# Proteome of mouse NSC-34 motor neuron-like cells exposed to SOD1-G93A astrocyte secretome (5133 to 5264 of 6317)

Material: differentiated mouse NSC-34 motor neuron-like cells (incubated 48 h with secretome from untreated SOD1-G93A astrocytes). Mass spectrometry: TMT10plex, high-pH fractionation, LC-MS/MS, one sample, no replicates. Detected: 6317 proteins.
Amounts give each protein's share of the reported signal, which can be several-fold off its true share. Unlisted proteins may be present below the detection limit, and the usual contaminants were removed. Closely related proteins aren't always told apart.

| Gene | Protein id | Protein name | Amount (ppm) |
| --- | --- | --- | --- |
| Ankrd46 | Q8BTZ5 | Ankyrin repeat domain-containing protein 46 | 24 |
| GTF2H3 | Q3UZB8 | General transcription factor IIH subunit 3 | 24 |
| RASGRF1 | B2RS27 | RAS protein-specific guanine nucleotide-releasing factor 1 | 24 |
| ASB8 | A0A0R4J1W1 | Ankyrin repeat and SOCS box protein 8 | 24 |
| Smim15 | Q3UTD9 | Small integral membrane protein 15 | 24 |
| ACBD5 | E9QNH7 | Acyl-CoA-binding domain-containing protein 5 | 24 |
| St3gal4 | Q91Y74 | CMP-N-acetylneuraminate-beta-galactosamide-alpha-2,3-sialyltransferase 4 | 24 |
| Fzd2 | Q9JIP6 | Frizzled-2 | 24 |
| Dnajc14 | Q921R4 | DnaJ homolog subfamily C member 14 | 24 |
| Ect2 | Q07139 | Protein ECT2 | 24 |
| CDK6 | Q0VBK8 | Cyclin-dependent kinase 6 | 24 |
| Ifrd2 | Q9D8U0 | Interferon-related developmental regulator 2 | 24 |
| Mgat1 | P27808 | Alpha-1,3-mannosyl-glycoprotein 2-beta-N-acetylglucosaminyltransferase | 24 |
| Gnptab | Q69ZN6 | N-acetylglucosamine-1-phosphotransferase subunits alpha/beta | 24 |
| Nusap1 | Q9ERH4 | Nucleolar and spindle-associated protein 1 | 24 |
| Fignl1 | Q8BPY9 | Fidgetin-like protein 1 | 24 |
| RNASEL | B2RQP1 | 2-5A-dependent ribonuclease | 24 |
| Washc3 | Q9CR27 | WASH complex subunit 3 | 24 |
| Mmab | Q9D273 | Corrinoid adenosyltransferase MMAB | 24 |
| Sec14l2 | Q99J08 | SEC14-like protein 2 | 24 |
| Nelfa | Q8BG30 | Negative elongation factor A | 24 |
| Terf2ip | Q91VL8 | Telomeric repeat-binding factor 2-interacting protein 1 | 24 |
| Ip6k1 | Q6PD10 | Inositol hexakisphosphate kinase 1 | 24 |
| VRK3 | Q3TAR6 | Inactive serine/threonine-protein kinase VRK3 | 24 |
| Ccnd2 | P30280 | G1/S-specific cyclin-D2 | 24 |
| Cyp26b1 | Q811W2 | Cytochrome P450 26B1 | 24 |
| Trappc14 | A0A0G2JDC3 | Protein BC037034 | 24 |
| AK4 | Q3U489 | Adenylate kinase 4, mitochondrial | 24 |
| Q6PIU9 | Q6PIU9 | Uncharacterized protein FLJ45252 homolog | 24 |
| SFXN2 | Q3UC14 | Sideroflexin | 24 |
| Rbsn | Q80Y56 | Rabenosyn-5 | 24 |
| Cmtr2 | Q8BWQ4 | Cap-specific mRNA (nucleoside-2'-O-)-methyltransferase 2 | 24 |
| ATRAID | F6RYG0 | All-trans retinoic acid-induced differentiation factor | 24 |
| STK19 | Q3TG64 | MCG134593, isoform CRA_a | 23 |
| SYNPO2 | D3YVV9 | Synaptopodin-2 | 23 |
| Tom1 | O88746 | Target of Myb1 membrane trafficking protein | 23 |
| Scai | Q8C8N2 | Protein SCAI | 23 |
| Brd3 | Q8K2F0 | Bromodomain-containing protein 3 | 23 |
| Mff | Q6PCP5 | Mitochondrial fission factor | 23 |
| SPNS1 | D3YTR6 | Protein spinster homolog 1 | 23 |
| Dynlt1 | P51807 | Dynein light chain Tctex-type 1 | 23 |
| GORASP1 | Q3TCN5 | Golgi reassembly-stacking protein 1 | 23 |
| Ubtd1 | Q91WB7 | Ubiquitin domain-containing protein 1 | 23 |
| Acvr1 | P37172 | Activin receptor type-1 | 23 |
| Pusl1 | A2ADA5 | tRNA pseudouridine synthase-like 1 | 23 |
| Vnn1 | Q9Z0K8 | Pantetheinase | 23 |
| Rab3il1 | Q8VDV3 | Guanine nucleotide exchange factor for Rab-3A | 23 |
| Pdcl | Q9DBX2 | Phosducin-like protein | 23 |
| PXDC1 | D6REG6 | PX domain-containing protein 1 | 23 |
| Braf | P28028 | Serine/threonine-protein kinase B-raf | 23 |
| Kifc1 | Q9QWT9 | Kinesin-like protein KIFC1 | 23 |
| Tdrd1 | Q99MV1 | Tudor domain-containing protein 1 | 23 |
| SENP6 | H3BLA9 | Sentrin-specific protease 6 | 23 |
| Pkp2 | Q9CQ73 | Plakophilin-2 | 23 |
| MFSD8 | A0A0N4SUV8 | Major facilitator superfamily domain-containing protein 8 | 23 |
| Src | P05480 | Proto-oncogene tyrosine-protein kinase Src | 23 |
| Sntb1 | Q99L88 | Beta-1-syntrophin | 23 |
| Psmg2 | Q9EST4 | Proteasome assembly chaperone 2 | 23 |
| Nrde2 | Q80XC6 | Nuclear exosome regulator NRDE2 | 23 |
| Ercc6 | F8VPZ5 | DNA excision repair protein ERCC-6 | 23 |
| Hikeshi | Q9DD02 | Protein Hikeshi | 23 |
| LSM14B | Q8BM41 | Protein LSM14 homolog B | 23 |
| Rab13 | Q9DD03 | Ras-related protein Rab-13 | 23 |
| Mrm1 | Q99J25 | rRNA methyltransferase 1, mitochondrial | 23 |
| ATP11A | E9Q3G7 | Phospholipid-transporting ATPase | 23 |
| D2HGDH | E9QN44 | D-2-hydroxyglutarate dehydrogenase, mitochondrial | 23 |
| Scap | Q6GQT6 | Sterol regulatory element-binding protein cleavage-activating protein | 23 |
| Grpel2 | O88396 | GrpE protein homolog 2, mitochondrial | 23 |
| Nepro | Q8R2U2 | Nucleolus and neural progenitor protein | 23 |
| Pard6b | Q9JK83 | Partitioning defective 6 homolog beta | 23 |
| Uhrf2 | Q7TMI3 | E3 ubiquitin-protein ligase UHRF2 | 23 |
| CCNC | Q3UXL9 | Cyclin-C | 23 |
| Ngrn | Q99KS2 | Neugrin | 23 |
| Sec11c | Q9D8V7 | Signal peptidase complex catalytic subunit SEC11C | 23 |
| Aph1a | Q8BVF7 | Gamma-secretase subunit APH-1A | 23 |
| Hspb6 | Q5EBG6 | Heat shock protein beta-6 | 23 |
| TPD52 | D3Z125 | Tumor protein D52 | 23 |
| IKBKG | E9Q2Y3 | NF-kappa-B essential modulator | 23 |
| Nsmce3 | Q9CPR8 | Non-structural maintenance of chromosomes element 3 homolog | 23 |
| Capn7 | Q9R1S8 | Calpain-7 | 23 |
| Ano8 | Q6PB70 | Anoctamin-8 | 23 |
| Rabac1 | Q9Z0S9 | Prenylated Rab acceptor protein 1 | 23 |
| TINAGL1 | H3BJ97 | Tubulointerstitial nephritis antigen-like | 23 |
| B3glct | Q8BHT6 | Beta-1,3-glucosyltransferase | 23 |
| Cop1 | Q9R1A8 | E3 ubiquitin-protein ligase COP1 | 23 |
| Aen | Q9CZI9 | Apoptosis-enhancing nuclease | 23 |
| KCTD12 | A0A0R4J2B2 | BTB/POZ domain-containing protein KCTD12 | 23 |
| Rcan1 | Q9JHG6 | Calcipressin-1 | 23 |
| Sf3b5 | Q923D4 | Splicing factor 3B subunit 5 | 23 |
| TNFAIP2 | D3Z4L9 | Tumor necrosis factor alpha-induced protein 2 | 23 |
| Cry1 | P97784 | Cryptochrome-1 | 23 |
| Haus7 | Q8BKT8 | HAUS augmin-like complex subunit 7 | 22 |
| TUBA4A | A0A0A0MQA5 | Tubulin alpha-4A chain | 22 |
| Rmnd1 | Q8CI78 | Required for meiotic nuclear division protein 1 homolog | 22 |
| SCAMP2 | Q3TAL2 | Secretory carrier membrane protein 2 | 22 |
| Ctsf | Q9R013 | Cathepsin F | 22 |
| Mettl21A | Q9CQL0 | Protein N-lysine methyltransferase METTL21A | 22 |
| Cdc42ep4 | Q9JM96 | Cdc42 effector protein 4 | 22 |
| Bag5 | Q8CI32 | BAG family molecular chaperone regulator 5 | 22 |
| Xiap | Q60989 | E3 ubiquitin-protein ligase XIAP | 22 |
| CTIF | E9Q1U6 | CBP80/20-dependent translation initiation factor | 22 |
| Plxna2 | P70207 | Plexin-A2 | 22 |
| KCTD9 | E9PUA6 | BTB/POZ domain-containing protein KCTD9 | 22 |
| Ska1 | Q9CPV1 | SKA complex subunit 1 | 22 |
| Zfp428 | H3BL05 | Zinc finger protein 428 | 22 |
| Golm1 | Q91XA2 | Golgi membrane protein 1 | 22 |
| Haghl | Q9DB32 | Hydroxyacylglutathione hydrolase-like protein | 22 |
| USP3 | G3UZF0 | Ubiquitin carboxyl-terminal hydrolase 3 | 22 |
| FAM135A | A0A087WP54 | Protein FAM135A | 22 |
| Fitm2 | P59266 | Acyl-coenzyme A diphosphatase FITM2 | 22 |
| Zhx2 | Q8C0C0 | Zinc fingers and homeoboxes protein 2 | 22 |
| Cdc37l1 | Q9CZP7 | Hsp90 co-chaperone Cdc37-like 1 | 22 |
| Oasl1 | Q8VI94 | 2'-5'-oligoadenylate synthase-like protein 1 | 22 |
| Stk11ip | Q3TAA7 | Serine/threonine-protein kinase 11-interacting protein | 22 |
| Ugt1a6 | Q64435 | UDP-glucuronosyltransferase 1A6 | 22 |
| NAB2 | Q3TYF1 | NGFI-A-binding protein 2 | 22 |
| Ago1 | Q8CJG1 | Protein argonaute-1 | 22 |
| Tmem59 | Q9QY73 | Transmembrane protein 59 | 22 |
| Rrn3 | B2RS91 | RNA polymerase I-specific transcription initiation factor RRN3 | 22 |
| Jam3 | Q9D8B7 | Junctional adhesion molecule C | 22 |
| INPP5K | Q5ND43 | Inositol polyphosphate 5-phosphatase K | 22 |
| LRMP | F6WLY0 | Lymphoid-restricted membrane protein | 22 |
| Ccdc18 | Q640L5 | Coiled-coil domain-containing protein 18 | 22 |
| Rab7b | Q8VEA8 | Ras-related protein Rab-7b | 22 |
| Cdk18 | Q04899 | Cyclin-dependent kinase 18 | 22 |
| Atxn7l3b | Q3UD01 | Ataxin-7-like protein 3B | 22 |
| CRYL1 | A7VMV2 | Crystallin, lamda 1, isoform CRA_a | 22 |
| Bmpr2 | O35607 | Bone morphogenetic protein receptor type-2 | 22 |
| AP5M1 | A0A0R4J0K9 | AP-5 complex subunit mu-1 | 22 |
| Pan2 | Q8BGF7 | PAN2-PAN3 deadenylation complex catalytic subunit Pan2 | 22 |
| Myo10 | F8VQB6 | Unconventional myosin-X | 22 |
| CUL9 | E9QP09 | Cullin-9 | 22 |